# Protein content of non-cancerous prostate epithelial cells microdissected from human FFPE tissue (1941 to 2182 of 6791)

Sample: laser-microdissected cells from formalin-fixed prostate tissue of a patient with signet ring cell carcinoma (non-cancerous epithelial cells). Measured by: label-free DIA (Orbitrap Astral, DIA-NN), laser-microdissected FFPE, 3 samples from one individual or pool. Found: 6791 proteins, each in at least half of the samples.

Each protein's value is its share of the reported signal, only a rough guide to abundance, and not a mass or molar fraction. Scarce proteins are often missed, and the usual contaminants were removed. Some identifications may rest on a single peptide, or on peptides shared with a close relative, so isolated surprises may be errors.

| gene | description | share (ppm) | found in |
| --- | --- | --- | --- |
| SKIC2 | Superkiller complex protein 2 | 71 | 3/3 |
| IPO9 | Importin-9 | 71 | 3/3 |
| TRIR | Telomerase RNA component interacting RNase | 71 | 3/3 |
| PMPCA | Mitochondrial-processing peptidase subunit alpha | 71 | 3/3 |
| DYNC1LI1 | Cytoplasmic dynein 1 light intermediate chain 1 | 71 | 3/3 |
| SEC13 | Protein SEC13 homolog | 71 | 3/3 |
| PACS1 | Phosphofurin acidic cluster sorting protein 1 | 71 | 3/3 |
| PITRM1 | Presequence protease, mitochondrial | 71 | 3/3 |
| IAH1 | Isoamyl acetate-hydrolyzing esterase 1 homolog | 71 | 3/3 |
| IGHM | Immunoglobulin heavy constant mu | 71 | 3/3 |
| MYO1D | Unconventional myosin-Id | 71 | 3/3 |
| TRAPPC5 | Trafficking protein particle complex subunit 5 | 71 | 3/3 |
| NEMF | Ribosome quality control complex subunit NEMF | 71 | 3/3 |
| NUDT16 | U8 snoRNA-decapping enzyme | 70 | 3/3 |
| NAT1 | Arylamine N-acetyltransferase 1 | 70 | 3/3 |
| UBR4 | E3 ubiquitin-protein ligase UBR4 | 70 | 3/3 |
| CAVIN1 | Caveolae-associated protein 1 | 70 | 3/3 |
| RHOT1 | Mitochondrial Rho GTPase 1 | 70 | 3/3 |
| ECPAS | Proteasome adapter and scaffold protein ECM29 | 70 | 3/3 |
| ISOC1 | Isochorismatase domain-containing protein 1 | 70 | 3/3 |
| PPM1A | Protein phosphatase 1A | 70 | 3/3 |
| NAPG | Gamma-soluble NSF attachment protein | 70 | 3/3 |
| STOM | Stomatin | 70 | 3/3 |
| NDUFB3 | NADH dehydrogenase [ubiquinone] 1 beta subcomplex subunit 3 | 70 | 3/3 |
| HEATR5A | HEAT repeat-containing protein 5A | 70 | 3/3 |
| PYCR1 | Pyrroline-5-carboxylate reductase 1, mitochondrial | 70 | 3/3 |
| LAMTOR4 | Ragulator complex protein LAMTOR4 | 69 | 3/3 |
| UBXN1 | UBX domain-containing protein 1 | 69 | 3/3 |
| MTM1 | Myotubularin | 69 | 3/3 |
| CDV3 | Protein CDV3 homolog | 69 | 3/3 |
| MRPL37 | Large ribosomal subunit protein mL37 | 69 | 3/3 |
| CFL2 | Cofilin-2 | 69 | 3/3 |
| NUDC | Nuclear migration protein nudC | 69 | 3/3 |
| AIF1L | Allograft inflammatory factor 1-like | 69 | 3/3 |
| CCDC7 | Coiled-coil domain-containing protein 7 | 69 | 3/3 |
| CSK | Tyrosine-protein kinase CSK | 69 | 3/3 |
| POLR1D | DNA-directed RNA polymerases I and III subunit RPAC2 | 69 | 3/3 |
| IDH3A | Isocitrate dehydrogenase [NAD] subunit alpha, mitochondrial | 69 | 3/3 |
| CST4 | Cystatin-S | 69 | 3/3 |
| CCDC90B | Coiled-coil domain-containing protein 90B, mitochondrial | 69 | 3/3 |
| ACSL5 | Long-chain-fatty-acid--CoA ligase 5 | 69 | 3/3 |
| PTGS2 | Prostaglandin G/H synthase 2 | 69 | 3/3 |
| DDI2 | Protein DDI1 homolog 2 | 69 | 3/3 |
| UBXN6 | UBX domain-containing protein 6 | 69 | 3/3 |
| RNMT | mRNA cap guanine-N(7) methyltransferase | 69 | 3/3 |
| RBM22 | Pre-mRNA-splicing factor RBM22 | 68 | 3/3 |
| AFAP1L2 | Actin filament-associated protein 1-like 2 | 68 | 3/3 |
| AK4 | Adenylate kinase 4, mitochondrial | 68 | 3/3 |
| SLC44A2 | Choline transporter-like protein 2 | 68 | 3/3 |
| LYZ | Lysozyme C | 68 | 3/3 |
| ATXN10 | Ataxin-10 | 68 | 3/3 |
| FHL2 | Four and a half LIM domains protein 2 | 68 | 3/3 |
| RECQL | ATP-dependent DNA helicase Q1 | 68 | 3/3 |
| SCYL1 | N-terminal kinase-like protein | 68 | 3/3 |
| GPD1 | Glycerol-3-phosphate dehydrogenase [NAD(+)], cytoplasmic | 68 | 2/3 |
| YIPF6 | Protein YIPF6 | 68 | 3/3 |
| MAVS | Mitochondrial antiviral-signaling protein | 68 | 3/3 |
| PODXL | Podocalyxin | 68 | 3/3 |
| NUDT11 | Diphosphoinositol polyphosphate phosphohydrolase 3-beta | 68 | 3/3 |
| ACAD8 | Isobutyryl-CoA dehydrogenase, mitochondrial | 68 | 3/3 |
| UBL4A | Ubiquitin-like protein 4A | 68 | 3/3 |
| GNL1 | Guanine nucleotide-binding protein-like 1 | 68 | 3/3 |
| RPS27 | Small ribosomal subunit protein eS27 | 68 | 3/3 |
| ATP6V1G1 | V-type proton ATPase subunit G 1 | 68 | 3/3 |
| SLC7A5 | Large neutral amino acids transporter small subunit 1 | 67 | 3/3 |
| GPR107 | Protein GPR107 | 67 | 3/3 |
| YES1 | Tyrosine-protein kinase Yes | 67 | 3/3 |
| TDRD10 | Tudor domain-containing protein 10 | 67 | 3/3 |
| TNPO3 | Transportin-3 | 67 | 3/3 |
| MYG1 | MYG1 exonuclease | 67 | 3/3 |
| RAVER1 | Ribonucleoprotein PTB-binding 1 | 67 | 3/3 |
| TMC4 | Voltage-gated chloride channel TMC4 | 67 | 3/3 |
| FAM3C | Protein FAM3C | 67 | 3/3 |
| ALDH1L1 | Cytosolic 10-formyltetrahydrofolate dehydrogenase | 67 | 3/3 |
| CNOT3 | CCR4-NOT transcription complex subunit 3 | 67 | 3/3 |
| IFIH1 | Interferon-induced helicase C domain-containing protein 1 | 67 | 3/3 |
| PSMD4 | 26S proteasome non-ATPase regulatory subunit 4 | 67 | 3/3 |
| TBCC | Tubulin-specific chaperone C | 67 | 3/3 |
| TOM1L1 | TOM1-like protein 1 | 67 | 3/3 |
| OPLAH | 5-oxoprolinase | 67 | 3/3 |
| JPT2 | Jupiter microtubule associated homolog 2 | 67 | 3/3 |
| CDC42BPB | Serine/threonine-protein kinase MRCK beta | 67 | 3/3 |
| DUSP3 | Dual specificity protein phosphatase 3 | 67 | 3/3 |
| SEC23A | Protein transport protein Sec23A | 67 | 3/3 |
| NAGA | Alpha-N-acetylgalactosaminidase | 67 | 3/3 |
| ATP6V1D | V-type proton ATPase subunit D | 67 | 3/3 |
| LHPP | Phospholysine phosphohistidine inorganic pyrophosphate phosphatase | 67 | 3/3 |
| ALG13 | UDP-N-acetylglucosamine transferase subunit ALG13 | 67 | 3/3 |
| VAPB | Vesicle-associated membrane protein-associated protein B/C | 67 | 3/3 |
| VWA5A | von Willebrand factor A domain-containing protein 5A | 67 | 3/3 |
| NDUFS8 | NADH dehydrogenase [ubiquinone] iron-sulfur protein 8, mitochondrial | 67 | 3/3 |
| CDC73 | Parafibromin | 66 | 3/3 |
| FDXR | NADPH:adrenodoxin oxidoreductase, mitochondrial | 66 | 3/3 |
| SDC1 | Syndecan-1 | 66 | 3/3 |
| ZRANB2 | Zinc finger Ran-binding domain-containing protein 2 | 66 | 3/3 |
| GNL3 | Guanine nucleotide-binding protein-like 3 | 66 | 3/3 |
| COMMD2 | COMM domain-containing protein 2 | 66 | 3/3 |
| MARK2 | Serine/threonine-protein kinase MARK2 | 66 | 3/3 |
| DCN | Decorin | 66 | 3/3 |
| RER1 | Protein RER1 | 66 | 3/3 |
| UTP3 | Something about silencing protein 10 | 66 | 3/3 |
| EIF4E | Eukaryotic translation initiation factor 4E | 66 | 3/3 |
| PLGRKT | Plasminogen receptor (KT) | 66 | 3/3 |
| IPO5 | Importin-5 | 66 | 3/3 |
| DR1 | Protein Dr1 | 66 | 3/3 |
| AQR | RNA helicase aquarius | 66 | 3/3 |
| NLRP7 | NACHT, LRR and PYD domains-containing protein 7 | 66 | 3/3 |
| COL15A1 | Collagen alpha-1(XV) chain | 66 | 3/3 |
| CCS | Copper chaperone for superoxide dismutase | 66 | 3/3 |
| TRAPPC1 | Trafficking protein particle complex subunit 1 | 66 | 3/3 |
| SGPL1 | Sphingosine-1-phosphate lyase 1 | 66 | 3/3 |
| AP2A2 | AP-2 complex subunit alpha-2 | 66 | 3/3 |
| EPDR1 | Mammalian ependymin-related protein 1 | 66 | 3/3 |
| RMDN1 | Regulator of microtubule dynamics protein 1 | 66 | 3/3 |
| MTARC2 | Mitochondrial amidoxime reducing component 2 | 66 | 3/3 |
| CAD | Multifunctional protein CAD | 66 | 3/3 |
| UAP1L1 | UDP-N-acetylhexosamine pyrophosphorylase-like protein 1 | 66 | 3/3 |
| GMPR2 | GMP reductase 2 | 66 | 3/3 |
| CCDC6 | Coiled-coil domain-containing protein 6 | 66 | 3/3 |
| GRSF1 | G-rich sequence factor 1 | 66 | 3/3 |
| ITGB4 | Integrin beta-4 | 66 | 3/3 |
| LRRFIP1 | Leucine-rich repeat flightless-interacting protein 1 | 66 | 3/3 |
| FADD | FAS-associated death domain protein | 65 | 3/3 |
| SEC62 | Translocation protein SEC62 | 65 | 3/3 |
| MRPL46 | Large ribosomal subunit protein mL46 | 65 | 3/3 |
| MRPL41 | Large ribosomal subunit protein mL41 | 65 | 3/3 |
| WDR13 | WD repeat-containing protein 13 | 65 | 3/3 |
| CRNKL1 | Crooked neck-like protein 1 | 65 | 3/3 |
| SNX6 | Sorting nexin-6 | 65 | 3/3 |
| MRPS22 | Small ribosomal subunit protein mS22 | 65 | 3/3 |
| EPS15L1 | Epidermal growth factor receptor substrate 15-like 1 | 65 | 3/3 |
| NCKAP1 | Nck-associated protein 1 | 65 | 3/3 |
| ENAH | Protein enabled homolog | 65 | 3/3 |
| MCEE | Methylmalonyl-CoA epimerase, mitochondrial | 65 | 3/3 |
| RAB13 | Ras-related protein Rab-13 | 65 | 3/3 |
| CRYBG1 | Beta/gamma crystallin domain-containing protein 1 | 65 | 3/3 |
| TC2N | Tandem C2 domains nuclear protein | 65 | 3/3 |
| GNA13 | Guanine nucleotide-binding protein subunit alpha-13 | 65 | 3/3 |
| NUBPL | Iron-sulfur cluster transfer protein NUBPL | 65 | 3/3 |
| ENO2 | Gamma-enolase | 65 | 3/3 |
| PRKAB1 | 5'-AMP-activated protein kinase subunit beta-1 | 65 | 3/3 |
| GYG1 | Glycogenin-1 | 65 | 3/3 |
| MTA2 | Metastasis-associated protein MTA2 | 65 | 3/3 |
| ARL3 | ADP-ribosylation factor-like protein 3 | 65 | 3/3 |
| EEFSEC | Selenocysteine-specific elongation factor | 65 | 3/3 |
| CLCA1 | Calcium-activated chloride channel regulator 1 | 65 | 3/3 |
| NAA15 | N-alpha-acetyltransferase 15, NatA auxiliary subunit | 65 | 3/3 |
| STAMBP | STAM-binding protein | 65 | 3/3 |
| ARPC5L | Actin-related protein 2/3 complex subunit 5-like protein | 65 | 3/3 |
| ADD1 | Alpha-adducin | 65 | 3/3 |
| ETFDH | Electron transfer flavoprotein-ubiquinone oxidoreductase, mitochondrial | 65 | 3/3 |
| SMARCE1 | SWI/SNF-related matrix-associated actin-dependent regulator of chromatin subfamily E member 1 | 65 | 3/3 |
| ACSF3 | Malonate--CoA ligase ACSF3, mitochondrial | 65 | 3/3 |
| ITGB5 | Integrin beta-5 | 64 | 3/3 |
| PHF5A | PHD finger-like domain-containing protein 5A | 64 | 3/3 |
| RCC2 | Protein RCC2 | 64 | 3/3 |
| STX4 | Syntaxin-4 | 64 | 3/3 |
| MYCBP | c-Myc-binding protein | 64 | 3/3 |
| AGRN | Agrin | 64 | 3/3 |
| SLC39A7 | Zinc transporter SLC39A7 | 64 | 3/3 |
| GM2A | Ganglioside GM2 activator | 64 | 3/3 |
| SRP54 | Signal recognition particle subunit SRP54 | 64 | 3/3 |
| STMN1 | Stathmin | 64 | 3/3 |
| RABL6 | Rab-like protein 6 | 64 | 3/3 |
| NUP50 | Nuclear pore complex protein Nup50 | 64 | 3/3 |
| DERL1 | Derlin-1 | 64 | 3/3 |
| NAE1 | NEDD8-activating enzyme E1 regulatory subunit | 64 | 3/3 |
| PLEKHA6 | Pleckstrin homology domain-containing family A member 6 | 64 | 3/3 |
| TACC1 | Transforming acidic coiled-coil-containing protein 1 | 64 | 3/3 |
| AIMP2 | Aminoacyl tRNA synthase complex-interacting multifunctional protein 2 | 64 | 3/3 |
| RPS17 | Small ribosomal subunit protein eS17 | 64 | 3/3 |
| COG2 | Conserved oligomeric Golgi complex subunit 2 | 64 | 3/3 |
| EFHD2 | EF-hand domain-containing protein D2 | 64 | 3/3 |
| SMARCB1 | SWI/SNF-related matrix-associated actin-dependent regulator of chromatin subfamily B member 1 | 64 | 3/3 |
| HDHD5 | Haloacid dehalogenase-like hydrolase domain-containing 5 | 64 | 3/3 |
| DNAJC11 | DnaJ homolog subfamily C member 11 | 64 | 3/3 |
| MYO1E | Unconventional myosin-Ie | 64 | 3/3 |
| CDIPT | CDP-diacylglycerol--inositol 3-phosphatidyltransferase | 64 | 3/3 |
| PCMTD1 | Protein-L-isoaspartate O-methyltransferase domain-containing protein 1 | 64 | 3/3 |
| HSPB8 | Heat shock protein beta-8 | 64 | 3/3 |
| FAM114A1 | Protein NOXP20 | 64 | 3/3 |
| PTRHD1 | Putative peptidyl-tRNA hydrolase PTRHD1 | 64 | 3/3 |
| SAMHD1 | Deoxynucleoside triphosphate triphosphohydrolase SAMHD1 | 63 | 3/3 |
| OGA | Protein O-GlcNAcase | 63 | 3/3 |
| NDUFB8 | NADH dehydrogenase [ubiquinone] 1 beta subcomplex subunit 8, mitochondrial | 63 | 3/3 |
| DNAJC10 | DnaJ homolog subfamily C member 10 | 63 | 3/3 |
| SELENOH | Selenoprotein H | 63 | 3/3 |
| MRPS16 | Small ribosomal subunit protein bS16m | 63 | 3/3 |
| CEACAM5 | Cell adhesion molecule CEACAM5 | 63 | 3/3 |
| DPT | Dermatopontin | 63 | 3/3 |
| ARMCX1 | Armadillo repeat-containing X-linked protein 1 | 63 | 3/3 |
| SEPHS1 | Selenide, water dikinase 1 | 63 | 3/3 |
| ITPR3 | Inositol 1,4,5-trisphosphate-gated calcium channel ITPR3 | 63 | 3/3 |
| RABAC1 | Prenylated Rab acceptor protein 1 | 63 | 3/3 |
| PTPN23 | Tyrosine-protein phosphatase non-receptor type 23 | 63 | 3/3 |
| SHMT1 | Serine hydroxymethyltransferase, cytosolic | 63 | 3/3 |
| PTGR2 | Prostaglandin reductase 2 | 63 | 3/3 |
| CHMP6 | Charged multivesicular body protein 6 | 63 | 3/3 |
| MRPL23 | Large ribosomal subunit protein uL23m | 63 | 3/3 |
| PRP4K | Serine/threonine-protein kinase PRP4 homolog | 63 | 3/3 |
| DNAJC8 | DnaJ homolog subfamily C member 8 | 63 | 3/3 |
| ALG1 | Chitobiosyldiphosphodolichol beta-mannosyltransferase | 63 | 3/3 |
| F11R | Junctional adhesion molecule A | 63 | 3/3 |
| LYRM4 | LYR motif-containing protein 4 | 63 | 3/3 |
| ARL8A | ADP-ribosylation factor-like protein 8A | 62 | 3/3 |
| THYN1 | Thymocyte nuclear protein 1 | 62 | 3/3 |
| GPHN | Gephyrin | 62 | 3/3 |
| LARP1 | La-related protein 1 | 62 | 3/3 |
| HERC2 | E3 ubiquitin-protein ligase HERC2 | 62 | 3/3 |
| RAB43 | Ras-related protein Rab-43 | 62 | 3/3 |
| SORT1 | Sortilin | 62 | 3/3 |
| PAPSS1 | Bifunctional 3'-phosphoadenosine 5'-phosphosulfate synthase 1 | 62 | 3/3 |
| ATP6V1F | V-type proton ATPase subunit F | 62 | 3/3 |
| C4A | Complement C4-A | 62 | 3/3 |
| GALE | UDP-glucose 4-epimerase | 62 | 3/3 |
| PDLIM7 | PDZ and LIM domain protein 7 | 62 | 3/3 |
| VPS13C | Intermembrane lipid transfer protein VPS13C | 62 | 3/3 |
| EIF2B3 | Translation initiation factor eIF2B subunit gamma | 62 | 3/3 |
| NIBAN1 | Protein Niban 1 | 62 | 3/3 |
| MRPL11 | Large ribosomal subunit protein uL11m | 62 | 3/3 |
| TEX264 | Testis-expressed protein 264 | 62 | 3/3 |
| PRPSAP1 | Phosphoribosyl pyrophosphate synthase-associated protein 1 | 62 | 3/3 |
| PGP | Glycerol-3-phosphate phosphatase | 62 | 3/3 |
| EPPK1 | Epiplakin | 62 | 3/3 |
| GBE1 | 1,4-alpha-glucan-branching enzyme | 62 | 3/3 |
| FAM174A | Membrane protein FAM174A | 62 | 3/3 |
| TMEM87B | Transmembrane protein 87B | 62 | 3/3 |
| PLEKHA7 | Pleckstrin homology domain-containing family A member 7 | 62 | 3/3 |
| PDS5A | Sister chromatid cohesion protein PDS5 homolog A | 62 | 3/3 |
| PREP | Prolyl endopeptidase | 61 | 3/3 |
| SRRM1 | Serine/arginine repetitive matrix protein 1 | 61 | 3/3 |
| RABIF | Guanine nucleotide exchange factor MSS4 | 61 | 3/3 |
| ZNF283 | Zinc finger protein 283 | 61 | 3/3 |
| NFYC | Nuclear transcription factor Y subunit gamma | 61 | 3/3 |
| CSNK1A1 | Casein kinase I isoform alpha | 61 | 3/3 |
| POLR1C | DNA-directed RNA polymerases I and III subunit RPAC1 | 61 | 3/3 |
| ARG2 | Arginase-2, mitochondrial | 61 | 3/3 |
| ACTL6A | Actin-like protein 6A | 61 | 3/3 |
| ILVBL | 2-hydroxyacyl-CoA lyase 2 | 61 | 3/3 |
| NDUFA7 | NADH dehydrogenase [ubiquinone] 1 alpha subcomplex subunit 7 | 61 | 3/3 |
| CNN2 | Calponin-2 | 61 | 3/3 |
| HRG | Histidine-rich glycoprotein | 61 | 3/3 |